**PC 42:5**

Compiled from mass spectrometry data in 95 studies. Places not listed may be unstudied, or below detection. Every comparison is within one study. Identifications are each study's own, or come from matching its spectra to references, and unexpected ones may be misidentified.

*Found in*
- blood plasma (Homo sapiens) | 11 studies
- blood serum (Homo sapiens) | 10 studies
- liver (Mus musculus) | 10 studies
- blood plasma (Mus musculus) | 6 studies
- blood plasma (Rattus norvegicus) | 5 studies
- skeletal muscle (Mus musculus) | 4 studies
- blood serum (Mus musculus) | 4 studies
- cerebral cortex (Mus musculus) | 4 studies
- kidney (Mus musculus) | 3 studies
- sciatic nerve (Mus musculus) | 3 studies
- blood serum (Rattus norvegicus) | 3 studies
- brain (Mus musculus) | 2 studies
- peritoneal macrophages (Mus musculus) | 2 studies
- bone marrow-derived macrophages (Mus musculus) | 2 studies
- basal ganglia (Mus musculus) | 2 studies
- cerebellum (Mus musculus) | 2 studies
- hippocampus (Mus musculus) | 2 studies
- hypothalamus (Mus musculus) | 2 studies
- medulla (Mus musculus) | 2 studies
- midbrain (Mus musculus) | 2 studies
- olfactory bulb (Mus musculus) | 2 studies
- pons (Mus musculus) | 2 studies
- thalamus (Mus musculus) | 2 studies
- lung airways (Mus musculus) | 2 studies
- heart (Mus musculus) | 2 studies
- lung (Mus musculus) | 2 studies
- liver (Rattus norvegicus) | 2 studies
- blood serum (Bos taurus) | 1 study
- duodenum (Canis lupus familiaris) | 1 study
- ileum (Canis lupus familiaris) | 1 study
- skeletal muscle (Danio rerio) | 1 study
- MDA-MB-468 cells (Homo sapiens) | 1 study
- Huh7 cells (Homo sapiens) | 1 study
- GSC 8-11 cells (Homo sapiens) | 1 study
- pancreatic cyst fluid (Homo sapiens) | 1 study
- skeletal muscle (Homo sapiens) | 1 study
- muscle (Homo sapiens) | 1 study
- K562 cells (Homo sapiens) | 1 study
- iPSC-derived cardiomyocytes (Homo sapiens) | 1 study
- BT-549 cells (Homo sapiens) | 1 study
- melanoma xenograft tumor (Homo sapiens with Mus musculus) | 1 study
- prostate (Homo sapiens) | 1 study
- 22Rv1 cells (Homo sapiens) | 1 study
- induced pluripotent stem cells (Homo sapiens) | 1 study
- pluripotent stem cells (Homo sapiens) | 1 study
- definitive endoderm (Homo sapiens) | 1 study
- anterior foregut endoderm (Homo sapiens) | 1 study
- lung progenitor cells (Homo sapiens) | 1 study
- hepatocytes (Homo sapiens) | 1 study
- A375 cells (Homo sapiens) | 1 study
- feces (Homo sapiens) | 1 study
- MIA PaCa-2 cells (Homo sapiens) | 1 study
- blood (Homo sapiens) | 1 study
- foreskin fibroblasts (Homo sapiens with human cytomegalovirus) | 1 study
- foreskin fibroblasts (Homo sapiens) | 1 study
- foreskin fibroblasts (Homo sapiens with Human betaherpesvirus 5) | 1 study
- umbilical vein endothelial cells (Homo sapiens) | 1 study
- ARPE-19 cells (Homo sapiens) | 1 study
- MRC-5 cells (Homo sapiens) | 1 study
- MRC-9 cells (Homo sapiens) | 1 study
- Hep3B cells (Homo sapiens) | 1 study
- HT-1080 cells (Homo sapiens) | 1 study
- foreskin fibroblasts (Human betaherpesvirus 5) | 1 study
- umbilical vein endothelial cells (Human betaherpesvirus 5) | 1 study
- ARPE-19 cells (Human betaherpesvirus 5) | 1 study
- MRC-5 cells (Human betaherpesvirus 5) | 1 study
- MRC-9 cells (Human betaherpesvirus 5) | 1 study
- adrenal gland (Mus musculus) | 1 study
- eye (Mus musculus) | 1 study
- small intestine (Mus musculus) | 1 study
- testis (Mus musculus) | 1 study
- cecal contents (Mus musculus) | 1 study
- proximal small intestine (Mus musculus) | 1 study
- distal small intestine (Mus musculus) | 1 study
- gastric antrum (Mus musculus) | 1 study
- gastric corpus (Mus musculus) | 1 study
- retina (Mus musculus) | 1 study
- dorsal root ganglion (Mus musculus) | 1 study
- epididymal adipose tissue (Mus musculus) | 1 study
- entorhinal cortex (Mus musculus) | 1 study
- primary visual cortex (Mus musculus) | 1 study
- cortical neurons (Mus musculus) | 1 study
- blood serum (Mus musculus with Toxoplasma gondii) | 1 study
- lung (Mus musculus with Mycobacterium tuberculosis) | 1 study
- spinal cord (Mus musculus) | 1 study
- adipose tissue (Mus musculus) | 1 study
- heart ventricle (Mus musculus) | 1 study
- mPDAC1 cells (Mus musculus) | 1 study
- pancreatic cancer cells (Mus musculus) | 1 study
- blood serum (Oncorhynchus mykiss) | 1 study
- supraspinatus muscle (Rattus norvegicus) | 1 study
- distal colon (Rattus norvegicus) | 1 study
- colon (Rattus norvegicus) | 1 study
- intestinal neoplasm (Rattus norvegicus) | 1 study
- hippocampus (Rattus norvegicus) | 1 study
- heart (Rattus norvegicus) | 1 study
- kidney (Rattus norvegicus) | 1 study
- lung (Rattus norvegicus) | 1 study

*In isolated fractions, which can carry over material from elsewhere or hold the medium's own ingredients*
- corpus luteum, lipid droplets (Bos taurus) | 1 study
- endometrial mesenchymal stem cells, culture medium (Homo sapiens) | 1 study
- gastric antrum, isolated glands (Mus musculus) | 1 study
- gastric corpus, isolated glands (Mus musculus) | 1 study
- skeletal muscle, mitochondria (Mus musculus) | 1 study

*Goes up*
- LCT-MCT ketogenic diet vs control diet, in plasma of mice bearing WM3311 human melanoma xenografts: 1.7× (n=10)
- Fads2 knockout vs wild type, in brain of 8-10 week old male C57BL/6J mice: 1.6× (n=3)
- Fads2 knockout vs wild type, in eye of 8-10 week old male C57BL/6J mice: 2.1× (n=3)
- dilated cardiomyopathy vs non-transgenic, both on standard chow, in ventricles of 26-week-old female mice: 2.8× (n=8)
- dilated cardiomyopathy vs non-transgenic, both on standard chow, in ventricles of 26-week-old male mice: 1.6× (n=7)
- Fads2 knockout vs wild type, in kidney of 8-10 week old male C57BL/6J mice: 2.3× (n=3)
- Fads2 knockout vs wild type, in liver of 8-10 week old male C57BL/6J mice: 1.8× (n=3)
- Fads2 knockout vs wild type, in skeletal muscle of 8-10 week old male C57BL/6J mice: 3.8× (n=3)

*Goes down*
- db/db diabetic vs db/m control, in blood plasma of mice: 2.3× (n=5)
- alkylglycerol diet vs standard chow, in dilated cardiomyopathy, in blood plasma of 26-week-old female mice: 2.4× (n=7)
- alkylglycerol diet vs standard chow, in non-transgenic mice, in blood plasma of 26-week-old female mice: 3.1× (n=11)
- alkylglycerol diet vs standard chow, in dilated cardiomyopathy, in blood plasma of 26-week-old male mice: 2× (n=8)
- streptozotocin-induced diabetes (16 weeks) vs non-diabetic vehicle, in blood plasma of adult male FVB/NJ mice: 2.9× (n=6)
- humanization with healthy human stool vs germ-free, in cecal contents of germ-free mice: 3.3× (n=4)
- fish oil vs no fish oil, with tumor, in distal colon of rats: 1.7× (n=3)
- alkylglycerol diet vs standard chow, in dilated cardiomyopathy, in ventricles of 26-week-old female mice: 1.7× (n=7)
- alkylglycerol diet vs standard chow, in dilated cardiomyopathy, in ventricles of 26-week-old male mice: 1.8× (n=8)
- alkylglycerol diet vs standard chow, in non-transgenic mice, in ventricles of 26-week-old male mice: 2× (n=7)
- macrophage Hif1a knockout vs wild type, maternal high-fat diet and control diet for offspring, in liver of adult male C57BL/6 mice: 1.9× (n=5)
- alpha-eleostearic acid (50 uM, 24 h) vs vehicle, in RPMI, in mouse pancreatic ductal adenocarcinoma mPDAC1 cells cultured in RPMI: 1.6× (n=3)
- alpha-eleostearic acid (50 uM, 24 h) vs vehicle, in TIFM, in mouse pancreatic ductal adenocarcinoma mPDAC1 cells cultured in tumor interstitial fluid medium (TIFM): 2× (n=3)
- alpha-eleostearic acid (50 uM, 24 h) vs vehicle, in TIFM plus arginine, in mouse pancreatic ductal adenocarcinoma mPDAC1 cells cultured in TIFM supplemented with arginine (1.149 mM): 1.7× (n=3)
- Cre-positive (Myrf loss) vs Cre-negative, 12 weeks after tamoxifen, in spinal cord of Plp1-iCKO-Myrf mice: 2.6× (n=5)
- Cre-positive (Myrf loss) vs Cre-negative, 18 weeks after tamoxifen, in spinal cord of Plp1-iCKO-Myrf mice: 2.2× (n=8)
- Cre-positive (Myrf loss) vs Cre-negative, 24 weeks after tamoxifen, in spinal cord of Plp1-iCKO-Myrf mice: 1.7× (n=3)

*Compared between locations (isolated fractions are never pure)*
- olfactory bulb vs cerebral cortex, in brain regions of 92-week-old wild-type C57BL/6N mice: 1.7× higher (n=15)